== Oryza sativa beta-glucosidase (OSJNBa0069E14.7) ==

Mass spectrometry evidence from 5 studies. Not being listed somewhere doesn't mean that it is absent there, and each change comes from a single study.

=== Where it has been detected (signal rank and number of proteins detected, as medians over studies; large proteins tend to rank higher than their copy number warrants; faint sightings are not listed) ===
  leaf	rank 350 of 7700 (4 studies, 57 to 2200)
  seedling	rank 580 of 4200 (1 study)
  seed	rank 1200 of 6000 (1 study)

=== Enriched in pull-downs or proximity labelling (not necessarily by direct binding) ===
  pull-downs from native extracts of 2-week-old rice seedlings; pull-down from GPX1-overexpressing line vs wild type: 3.4x (n=3)

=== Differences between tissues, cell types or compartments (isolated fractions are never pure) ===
  Oryza sativa; seed vs leaf: 3.2x lower (n=3)